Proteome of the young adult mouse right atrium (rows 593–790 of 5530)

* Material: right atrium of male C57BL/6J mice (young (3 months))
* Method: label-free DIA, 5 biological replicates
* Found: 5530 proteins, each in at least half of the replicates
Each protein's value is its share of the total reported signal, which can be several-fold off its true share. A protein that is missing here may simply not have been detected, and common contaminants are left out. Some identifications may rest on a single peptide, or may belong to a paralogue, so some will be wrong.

593. Large ribosomal subunit protein eL34 (Rpl34) [0.015%]
594. 3-hydroxyisobutyrate dehydrogenase, mitochondrial (Hibadh) [0.015%]
595. Outer mitochondrial transmembrane helix translocase (Atad1) [0.015%]
596. Beta-2-glycoprotein 1 (Apoh) [0.015%]
597. Laminin subunit gamma-1 (Lamc1) [0.015%]
598. Aspartyl/asparaginyl beta-hydroxylase (Asph) [0.015%]
599. Tubulin polymerization-promoting protein family member 3 (Tppp3) [0.015%]
600. T-complex protein 1 subunit delta (Cct4) [0.015%]
601. Mast cell protease 4 (Mcpt4) [0.015%]
602. Peroxisomal multifunctional enzyme type 2 (Hsd17b4) [0.014%]
603. Peptidyl-prolyl cis-trans isomerase FKBP4 (Fkbp4) [0.014%]
604. Ras-related protein Rab-21 (Rab21) [0.014%]
605. Pyruvate carboxylase, mitochondrial (Pc) [0.014%]
606. Cytoplasmic dynein 1 heavy chain 1 (Dync1h1) [0.014%]
607. Collagen alpha-1(XVIII) chain (Col18a1) [0.014%]
608. Inositol monophosphatase 1 (Impa1) [0.014%]
609. Heat shock 70 kDa protein 12B (Hspa12b) [0.014%]
610. Obg-like ATPase 1 (Ola1) [0.014%]
611. Annexin A4 (Anxa4) [0.014%]
612. Ras-related protein Rab-10 (Rab10) [0.014%]
613. Small nuclear ribonucleoprotein Sm D3 (Snrpd3) [0.014%]
614. Glutamine synthetase (Glul) [0.014%]
615. Macrophage migration inhibitory factor (Mif) [0.014%]
616. Translational activator of cytochrome c oxidase 1 (Taco1) [0.014%]
617. Monocarboxylate transporter 1 (Slc16a1) [0.014%]
618. NADH-ubiquinone oxidoreductase chain 4 (Mtnd4) [0.014%]
619. Mitochondrial import inner membrane translocase subunit TIM44 (Timm44) [0.014%]
620. Isochorismatase domain-containing protein 2A (Isoc2a) [0.014%]
621. Rho GDP-dissociation inhibitor 1 (Arhgdia) [0.014%]
622. Serine/threonine-protein phosphatase PP1-beta catalytic subunit (Ppp1cb) [0.014%]
623. NADH dehydrogenase [ubiquinone] flavoprotein 2, mitochondrial (Ndufv2) [0.014%]
624. Ubiquitin carboxyl-terminal hydrolase 5 (Usp5) [0.014%]
625. Cullin-associated NEDD8-dissociated protein 2 (Cand2) [0.014%]
626. Superoxide dismutase [Cu-Zn] (Sod1) [0.014%]
627. Glycerol-3-phosphate dehydrogenase 1-like protein (Gpd1l) [0.014%]
628. Guanine nucleotide-binding protein G(s) subunit alpha isoforms XLas (Gnas) [0.014%]
629. Transforming growth factor-beta-induced protein ig-h3 (Tgfbi) [0.014%]
630. Lumican (Lum) [0.014%]
631. Myosin-7 (Myh7) [0.014%]
632. Pyridoxal phosphate homeostasis protein (Plpbp) [0.014%]
633. eIF5-mimic protein 1 (Bzw2) [0.014%]
634. Protein unc-45 homolog B (Unc45b) [0.014%]
635. Isochorismatase domain-containing protein 1 (Isoc1) [0.014%]
636. Heterogeneous nuclear ribonucleoprotein H2 (Hnrnph2) [0.013%]
637. Large ribosomal subunit protein eL29 (Rpl29) [0.013%]
638. Radixin (Rdx) [0.013%]
639. Lamin-B1 (Lmnb1) [0.013%]
640. Calreticulin (Calr) [0.013%]
641. NADH dehydrogenase [ubiquinone] 1 beta subcomplex subunit 6 (Ndufb6) [0.013%]
642. Kelch-like protein 41 (Klhl41) [0.013%]
643. Coagulation factor XIII A chain (F13a1) [0.013%]
644. CDGSH iron-sulfur domain-containing protein 3, mitochondrial (Cisd3) [0.013%]
645. Eukaryotic translation initiation factor 3 subunit C (Eif3c) [0.013%]
646. Prostaglandin reductase-3 (Ptgr3) [0.013%]
647. Microtubule-associated protein 4 (Map4) [0.013%]
648. Eukaryotic translation initiation factor 4E (Eif4e) [0.013%]
649. Phospholemman (Fxyd1) [0.013%]
650. Dihydropyrimidinase-related protein 3 (Dpysl3) [0.013%]
651. Myosin light chain kinase 3 (Mylk3) [0.013%]
652. Fatty acid synthase (Fasn) [0.013%]
653. Trifunctional purine biosynthetic protein adenosine-3 (Gart) [0.013%]
654. Transmembrane protein 126A (Tmem126a) [0.013%]
655. GTP:AMP phosphotransferase AK3, mitochondrial (Ak3) [0.013%]
656. Nucleolin (Ncl) [0.013%]
657. Adenylosuccinate lyase (Adsl) [0.013%]
658. Mannose-6-phosphate isomerase (Mpi) [0.013%]
659. Guanine nucleotide-binding protein G(i) subunit alpha-2 (Gnai2) [0.013%]
660. Elongation factor G, mitochondrial (Gfm1) [0.013%]
661. Synaptic vesicle membrane protein VAT-1 homolog (Vat1) [0.013%]
662. Reticulon-4 (Rtn4) [0.013%]
663. Mitochondrial-processing peptidase subunit alpha (Pmpca) [0.013%]
664. Growth hormone-inducible transmembrane protein (Ghitm) [0.013%]
665. Voltage-gated monoatomic cation channel TMEM109 (Tmem109) [0.013%]
666. Sepiapterin reductase (Spr) [0.013%]
667. Core histone macro-H2A.1 (Macroh2a1) [0.013%]
668. Leucine-rich repeat-containing protein 59 (Lrrc59) [0.013%]
669. Myeloid-associated differentiation marker (Myadm) [0.013%]
670. ATP-dependent 6-phosphofructokinase, liver type (Pfkl) [0.013%]
671. Nucleoside diphosphate kinase A (Nme1) [0.013%]
672. Leukotriene A-4 hydrolase (Lta4h) [0.013%]
673. Small ribosomal subunit protein uS10 (Rps20) [0.013%]
674. CCHC-type zinc finger nucleic acid binding protein (Cnbp) [0.013%]
675. Heat shock protein beta-1 (Hspb1) [0.012%]
676. Tubulin-specific chaperone A (Tbca) [0.012%]
677. MICOS complex subunit MIC13 (Micos13) [0.012%]
678. Glutathione reductase, mitochondrial (Gsr) [0.012%]
679. Mitochondrial potassium channel ATP-binding subunit (Abcb8) [0.012%]
680. Tetratricopeptide repeat protein 4 (Ttc4) [0.012%, found in 4 of 5]
681. Rab GDP dissociation inhibitor alpha (Gdi1) [0.012%]
682. Vesicle-trafficking protein SEC22b (Sec22b) [0.012%]
683. Tryptophan--tRNA ligase, cytoplasmic (Wars1) [0.012%]
684. Echinoderm microtubule-associated protein-like 2 (Eml2) [0.012%]
685. Histone-lysine N-methyltransferase Smyd1 (Smyd1) [0.012%]
686. Ubiquitin-conjugating enzyme E2 L3 (Ube2l3) [0.012%]
687. Coatomer subunit alpha (Copa) [0.012%]
688. Serine hydroxymethyltransferase, mitochondrial (Shmt2) [0.012%]
689. 26S proteasome regulatory subunit 6B (Psmc4) [0.012%]
690. Peptidyl-prolyl cis-trans isomerase FKBP2 (Fkbp2) [0.012%]
691. Heat shock 70 kDa protein 1B (Hspa1b) [0.012%]
692. Cysteine desulfurase (Nfs1) [0.012%]
693. Microtubule-associated protein RP/EB family member 3 (Mapre3) [0.012%]
694. Diphosphoinositol polyphosphate phosphohydrolase 1 (Nudt3) [0.012%]
695. Fibrinogen gamma chain (Fgg) [0.012%]
696. Trimethyllysine dioxygenase, mitochondrial (Tmlhe) [0.012%]
697. Alpha-1-antitrypsin 1-1 (Serpina1a/Serpina1c) [0.012%]
698. Synaptopodin 2-like protein (Synpo2l) [0.012%]
699. Proteolipid protein 2 (Plp2) [0.012%]
700. Enoyl-CoA hydratase domain-containing protein 2, mitochondrial (Echdc2) [0.012%]
701. Ecto-ADP-ribosyltransferase 3 (Art3) [0.012%]
702. 2-methoxy-6-polyprenyl-1,4-benzoquinol methylase, mitochondrial (Coq5) [0.012%]
703. Aspartate--tRNA ligase, cytoplasmic (Dars1) [0.012%]
704. Ubiquinone biosynthesis monooxygenase COQ6, mitochondrial (Coq6) [0.012%]
705. Actin-related protein 2/3 complex subunit 5-like protein (Arpc5l) [0.012%]
706. Clustered mitochondria protein homolog (Cluh) [0.012%]
707. Lysophosphatidic acid phosphatase type 6 (Acp6) [0.012%]
708. Dolichyl-diphosphooligosaccharide--protein glycosyltransferase 48 kDa subunit (Ddost) [0.012%]
709. Talin-2 (Tln2) [0.012%]
710. Heterogeneous nuclear ribonucleoprotein M (Hnrnpm) [0.012%]
711. Peptidyl-prolyl cis-trans isomerase D (Ppid) [0.012%]
712. Vesicle-associated membrane protein-associated protein B (Vapb) [0.012%]
713. Eukaryotic translation initiation factor 2 subunit 1 (Eif2s1) [0.012%]
714. Glycerol-3-phosphate dehydrogenase, mitochondrial (Gpd2) [0.012%]
715. Ras suppressor protein 1 (Rsu1) [0.012%]
716. Beta-centractin (Actr1b) [0.012%]
717. Tropomodulin-1 (Tmod1) [0.012%]
718. Guanine nucleotide-binding protein subunit alpha-11 (Gna11) [0.012%]
719. Lipoma-preferred partner homolog (Lpp) [0.012%]
720. Tyrosine-protein phosphatase non-receptor type 11 (Ptpn11) [0.012%]
721. AP-2 complex subunit beta (Ap2b1) [0.011%]
722. Mast cell carboxypeptidase A (Cpa3) [0.011%]
723. Kynurenine--oxoglutarate transaminase 1 (Kyat1) [0.011%]
724. Amine oxidase [copper-containing] 3 (Aoc3) [0.011%]
725. Echinoderm microtubule-associated protein-like 1 (Eml1) [0.011%]
726. Ectonucleoside triphosphate diphosphohydrolase 2 (Entpd2) [0.011%]
727. Calpain-2 catalytic subunit (Capn2) [0.011%]
728. Proteasome subunit beta type-7 (Psmb7) [0.011%]
729. von Willebrand factor A domain-containing protein 5A (Vwa5a) [0.011%]
730. Cytosolic non-specific dipeptidase (Cndp2) [0.011%]
731. Thiosulfate sulfurtransferase (Tst) [0.011%]
732. Cytochrome c oxidase assembly factor 3 homolog, mitochondrial (Coa3) [0.011%]
733. Mitochondrial proton/calcium exchanger protein (Letm1) [0.011%]
734. NAD(P)H dehydrogenase [quinone] 1 (Nqo1) [0.011%]
735. Apolipoprotein A-I (Apoa1) [0.011%]
736. MAP7 domain-containing protein 1 (Map7d1) [0.011%]
737. Methionine-R-sulfoxide reductase B2, mitochondrial (Msrb2) [0.011%]
738. Importin subunit beta-1 (Kpnb1) [0.011%]
739. 3-oxoacyl-[acyl-carrier-protein] reductase (Cbr4) [0.011%]
740. DnaJ homolog subfamily A member 2 (Dnaja2) [0.011%]
741. Catalase (Cat) [0.011%]
742. Leucyl-cystinyl aminopeptidase (Lnpep) [0.011%]
743. Perilipin-3 (Plin3) [0.011%]
744. Eukaryotic peptide chain release factor subunit 1 (Etf1) [0.011%]
745. Insulin-degrading enzyme (Ide) [0.011%]
746. NADH dehydrogenase [ubiquinone] 1 alpha subcomplex subunit 8 (Ndufa8) [0.011%]
747. Cysteine-rich protein 2 (Crip2) [0.011%]
748. Cytosol aminopeptidase (Lap3) [0.011%]
749. Fibromodulin (Fmod) [0.011%]
750. Immunoglobulin kappa chain variable 6-17 (Igkv6-17) [0.011%]
751. Carboxymethylenebutenolidase homolog (Cmbl) [0.011%]
752. Caveolae-associated protein 2 (Cavin2) [0.011%]
753. Chloride intracellular channel protein 4 (Clic4) [0.011%]
754. Small ribosomal subunit protein uS12 (Rps23) [0.011%]
755. 26S proteasome regulatory subunit 8 (Psmc5) [0.011%]
756. 26S proteasome non-ATPase regulatory subunit 11 (Psmd11) [0.011%]
757. 26S proteasome non-ATPase regulatory subunit 12 (Psmd12) [0.011%]
758. Caveolae-associated protein 4 (Cavin4) [0.011%]
759. FUN14 domain-containing protein 2 (Fundc2) [0.011%]
760. Dolichyl-diphosphooligosaccharide--protein glycosyltransferase subunit 1 (Rpn1) [0.011%]
761. Electron transfer flavoprotein regulatory factor 1 (Etfrf1) [0.011%]
762. Regulator of microtubule dynamics protein 1 (Rmdn1) [0.011%]
763. Presequence protease, mitochondrial (Pitrm1) [0.011%]
764. NAD(P)H-hydrate epimerase (Naxe) [0.011%]
765. 3-ketoacyl-CoA thiolase A, peroxisomal (Acaa1a) [0.011%]
766. Iron-sulfur cluster assembly factor IBA57, mitochondrial (Iba57) [0.011%]
767. Eukaryotic translation initiation factor 4H (Eif4h) [0.011%]
768. Actin-related protein 2/3 complex subunit 2 (Arpc2) [0.01%]
769. Striated muscle-specific serine/threonine-protein kinase (Speg) [0.01%]
770. Heterogeneous nuclear ribonucleoprotein L (Hnrnpl) [0.01%]
771. Myosin light chain kinase, smooth muscle (Mylk) [0.01%]
772. Prostacyclin synthase (Ptgis) [0.01%]
773. Microtubule-associated protein RP/EB family member 1 (Mapre1) [0.01%]
774. Fermitin family homolog 2 (Fermt2) [0.01%]
775. PDZ and LIM domain protein 3 (Pdlim3) [0.01%]
776. Prostaglandin E synthase 2 (Ptges2) [0.01%]
777. Immunoglobulin heavy constant mu (Ighm) [0.01%]
778. Maleylacetoacetate isomerase (Gstz1) [0.01%]
779. Proteasome subunit alpha type-7 (Psma7) [0.01%]
780. cAMP-dependent protein kinase type II-alpha regulatory subunit (Prkar2a) [0.01%]
781. Charged multivesicular body protein 4b (Chmp4b) [0.01%]
782. Succinate dehydrogenase [ubiquinone] cytochrome b small subunit, mitochondrial (Sdhd) [0.01%]
783. Protein phosphatase 1 regulatory subunit 14C (Ppp1r14c) [0.01%]
784. Protein disulfide-isomerase A6 (Pdia6) [0.01%]
785. Collagen alpha-1(IV) chain (Col4a1) [0.01%]
786. Diphosphoinositol polyphosphate phosphohydrolase 2 (Nudt4) [0.01%]
787. Large ribosomal subunit protein uL2 (Rpl8) [0.01%]
788. Arginine--tRNA ligase, cytoplasmic (Rars1) [0.01%]
789. Peroxisomal acyl-coenzyme A oxidase 1 (Acox1) [0.01%]
790. Large ribosomal subunit protein eL43 (Rpl37a) [0.01%]